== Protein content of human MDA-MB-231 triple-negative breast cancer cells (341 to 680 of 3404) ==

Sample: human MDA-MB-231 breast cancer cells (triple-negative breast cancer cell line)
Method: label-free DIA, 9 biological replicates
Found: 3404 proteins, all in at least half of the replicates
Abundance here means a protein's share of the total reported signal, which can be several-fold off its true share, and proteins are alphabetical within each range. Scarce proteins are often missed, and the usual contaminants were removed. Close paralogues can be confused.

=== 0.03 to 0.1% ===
ACOT7 [O00154]
ACTR2 [P61160]
ADH5 [P11766]
ADK [P55263]
AFAP1L2 [Q8N4X5]
AHCY [P23526]
ALDH9A1 [P49189]
ALDOC [P09972]
ALYREF [Q86V81]
ANP32A [P39687]
ANP32B [Q92688]
ANXA3 [P12429]
ARCN1 [P48444]
ARPC3 [O15145]
ARPC4 [P59998]
ARPC5 [O15511]
ATP1A1 [P05023]
ATP5F1B [P06576]
CALB2 [P22676]
CAPN1 [P07384]
CAPN2 [P17655]
CAPZA1 [P52907]
CAPZB [P47756]
CAVIN1 [Q6NZI2]
CCT3 [P49368]
CCT5 [P48643]
CCT6A [P40227]
CCT7 [Q99832]
CD151 [P48509]
CD63 [P08962]
CDC37 [Q16543]
CDC40 [O60508]
CDC73 [Q6P1J9]
CDK1 [P06493]
CHCHD3 [Q9NX63]
CHID1 [Q9BWS9]
CMBL [Q96DG6]
CNN2 [Q99439]
CNP [P09543]
COPA [P53621]
COPB2 [P35606]
CORO1C [Q9ULV4]
CS [O75390]
CUL4B [Q13620]
DCTD [P32321]
DDOST [P39656]
DDT [P30046]
DDX17 [Q92841]
DDX46 [Q7L014]
DHX9 [Q08211]
DLD [P09622]
DNAJB1 [P25685]
DPYSL2 [Q16555]
DSTN [P60981]
DYNLL1 [P63167]
EHD1 [Q9H4M9]
EIF2S1 [P05198]
EIF2S2 [P20042]
EIF2S3 [P41091]
ERP29 [P30040]
ESYT1 [Q9BSJ8]
FBL [P22087]
GCN1 [Q92616]
GLO1 [Q04760]
GNA13 [Q14344]
GNB1 [P62873]
GPRC5A [Q8NFJ5]
GSN [P06396]
H1-0 [P07305]
H1-2 [P16403]
HDGF [P51858]
HM13 [Q8TCT9]
HMGB1 [P09429]
HMGB2 [P26583]
HMGN2 [P05204]
HNRNPF [P52597]
HNRNPL [P14866]
HSPA4 [P34932]
HYOU1 [Q9Y4L1]
ILF3 [Q12906]
ITGB6 [P18564]
KHDRBS1 [Q07666]
LAMP1 [P11279]
LARP1 [Q6PKG0]
LGALS3 [P17931]
LMNB1 [P20700]
MAPK1 [P28482]
MAT2A [P31153]
MATR3 [P43243]
MTCH2 [Q9Y6C9]
MTDH [Q86UE4]
MYOF [Q9NZM1]
NACA [E9PAV3]
NACAD [O15069]
NAMPT [P43490]
NDRG1 [Q92597]
NIBAN2 [Q96TA1]
NONO [Q15233]
NUDC [Q9Y266]
NUMA1 [Q14980]
P3H1 [Q32P28]
PA2G4 [Q9UQ80]
PABPC4 [Q13310]
PAICS [P22234]
PDIA4 [P13667]
PDIA6 [Q15084]
PGD [P52209]
PGM1 [P36871]
PHB1 [P35232]
PHB2 [Q99623]
PLIN3 [O60664]
POLD1 [P28340]
PPP1CA [P62136]
PRDX5 [P30044]
PRKAR1A [P10644]
PSAP [P07602]
PSMA3 [P25788]
PSMA5 [P28066]
PSMA7 [O14818]
PSMB1 [P20618]
PSMB4 [P28070]
PSMB6 [P28072]
PSMC1 [P62191]
PSMC2 [P35998]
PSMC3 [P17980]
PSMD2 [Q13200]
PSMD8 [P48556]
PSME1 [Q06323]
PTTG1IP [P53801]
PYGB [P11216]
RAB14 [P61106]
RAB18 [Q9NP72]
RAB1A [P62820]
RAB21 [Q9UL25]
RAB5C [P51148]
RAC2 [P15153]
RANGAP1 [P46060]
RASA1 [P20936]
RBM14 [Q96PK6]
RBM39 [Q14498]
RBM8A [Q9Y5S9]
RBMX [P38159]
RCN1 [Q15293]
RNH1 [P13489]
RPL21 [P46778]
RPL32 [P62910]
RPL36A [P83881]
RPL37A [P61513]
RPL9 [P32969]
RPS10 [P46783]
RPS17 [P08708]
RPS29 [P62273]
RRBP1 [Q9P2E9]
SARS1 [P49591]
SEC23IP [Q9Y6Y8]
SERBP1 [Q8NC51]
SERPINH1 [P50454]
SFN [P31947]
SLC2A1 [P11166]
SMARCA5 [O60264]
SMS [P52788]
SND1 [Q7KZF4]
SNRPB [P14678]
SNRPC [P09234]
SNRPD2 [P62316]
SPANXB1 [Q9NS25]
SPATS2L [Q9NUQ6]
SQSTM1 [Q13501]
SRI [P30626]
SRSF1 [Q07955]
SRSF2 [Q01130]
SRSF6 [Q13247]
SSBP1 [Q04837]
SSR1 [P43307]
SUB1 [P53999]
SURF4 [O15260]
TES [Q9UGI8]
TFG [Q92734]
TFRC [P02786]
TGFB1I1 [O43294]
TMPO [P42166]
TPT1 [P13693]
TRAP1 [Q12931]
TXNDC5 [Q8NBS9]
U2AF2 [P26368]
UBE2D3 [P61077]
UBE2N [P61088]
UNC45A [Q9H3U1]
USP9X [Q93008]
VAPA [Q9P0L0]
VARS1 [P26640]
VAT1 [Q99536]
VBP1 [P61758]
XRCC5 [P13010]
XRCC6 [P12956]

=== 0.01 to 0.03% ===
ADSS2 [P30520]
ANTXR2 [P58335]
APEX1 [P27695]
API5 [Q9BZZ5]
ARHGDIB [P52566]
ARL6IP5 [O75915]
ARL8B [Q9NVJ2]
ARPC2 [O15144]
ASPH [Q12797]
ATP1B1 [P05026]
BASP1 [P80723]
C1QBP [Q07021]
CACYBP [Q9HB71]
CAD [P27708]
CAND1 [Q86VP6]
CAPRIN1 [Q14444]
CBX3 [Q13185]
CHMP4B [Q9H444]
CKAP4 [Q07065]
COPG1 [Q9Y678]
CORO1B [Q9BR76]
COX4I1 [P13073]
COX5B [P10606]
CPNE1 [Q99829]
CTSB [P07858]
CTTN [Q14247]
DDX3X [O00571]
DDX5 [P17844]
DOCK7 [Q96N67]
DYNC1H1 [Q14204]
DYNC1I2 [Q13409]
EHD4 [Q9H223]
EIF3A [Q14152]
EIF3F [O00303]
EIF3G [O75821]
EIF3H [O15372]
EIF5B [O60841]
ELAVL1 [Q15717]
EML4 [Q9HC35]
FDPS [P14324]
GARS1 [P41250]
GOT1 [P17174]
GOT2 [P00505]
GRPEL1 [Q9HAV7]
GTF2I [P78347]
HADH [Q16836]
HARS2 [P49590]
HCFC1 [P51610]
HK1 [P19367]
HMOX2 [P30519]
HNRNPDL [O14979]
HP1BP3 [Q5SSJ5]
HSPH1 [Q92598]
IFIT1 [P09914]
IPO7 [O95373]
KHSRP [Q92945]
LAP3 [P28838]
LMNB2 [Q03252]
LRRC59 [Q96AG4]
MAGED2 [Q9UNF1]
MAP4 [P27816]
MBOAT7 [Q96N66]
MCCC2 [Q9HCC0]
MT-CO2 [P00403]
MTHFD1 [P11586]
MTPN [P58546]
NCAPG [Q9BPX3]
NEDD8 [Q15843]
NUCKS1 [Q9H1E3]
NUTF2 [P61970]
PAFAH1B3 [Q15102]
PAPSS2 [O95340]
PCMT1 [P22061]
PFDN2 [Q9UHV9]
PMM2 [O15305]
PNN [Q9H307]
PODXL [O00592]
PPA1 [Q15181]
PPP2CB [P62714]
PRKACA [P17612]
PRKDC [P78527]
PSMA6 [P60900]
PSMB10 [P40306]
PSMB2 [P49721]
PSMB5 [P28074]
PSMB7 [Q99436]
PSMC5 [P62195]
PSMD13 [Q9UNM6]
PSMD5 [Q16401]
PSME3 [P61289]
PYGL [P06737]
RAB3D [O95716]
RAB6A [P20340]
RAB7A [P51149]
RAD23B [P54727]
RAP1A [P62834]
RARS1 [P54136]
RBM12 [Q9NTZ6]
RBM25 [P49756]
RBM3 [P98179]
RIC8A [Q9NPQ8]
RPA1 [P27694]
RPS24 [P62847]
RSRC2 [Q7L4I2]
S100A13 [Q99584]
SAR1A [Q9NR31]
SARNP [P82979]
SEC22B [O75396]
SEC61B [P60468]
SEPTIN9 [Q9UHD8]
SERPINB1 [P30740]
SERPINB6 [P35237]
SF3B1 [O75533]
SGTA [O43765]
SHMT2 [P34897]
SKP1 [P63208]
SLC16A3 [O15427]
SLC25A13 [Q9UJS0]
SLC25A24 [Q6NUK1]
SLC35B2 [Q8TB61]
SLC7A1 [P30825]
SNF8 [Q96H20]
SNRPD3 [P62318]
SP100 [P23497]
SRP14 [P37108]
SRP9 [P49458]
SSB [P05455]
STEAP3 [Q658P3]
THEM6 [Q8WUY1]
TMA7 [Q9Y2S6]
TMSB10 [P63313]
TPD52L2 [O43399]
TRIP10 [Q15642]
TXNDC12 [O95881]
TXNDC17 [Q9BRA2]
TXNRD1 [Q16881]
UBE2I [P63279]
UBE2L3 [P68036]
UGP2 [Q16851]
UNC13D [Q70J99]
USO1 [O60763]
USP14 [P54578]
USP5 [P45974]
VPS4B [O75351]
YWHAH [Q04917]